Toxoplasma gondii TGGT1_213520 (peptidase M20D, amidohydrolase)

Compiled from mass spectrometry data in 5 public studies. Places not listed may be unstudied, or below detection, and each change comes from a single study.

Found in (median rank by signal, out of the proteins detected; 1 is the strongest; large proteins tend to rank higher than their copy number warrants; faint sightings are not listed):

tachyzoites: no. 1300 of 4400 (3 studies, 1200 to 1500)
cultured cells: no. 1400 of 2600 (1 study)

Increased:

Toxoplasma gondii tachyzoites (RH dKU80 background) complemented with TgPRO, grown in human fibroblasts and isolated | 1% oxygen vs 21% oxygen, in parasites with wild-type TgPRO | 1.3× (n=3)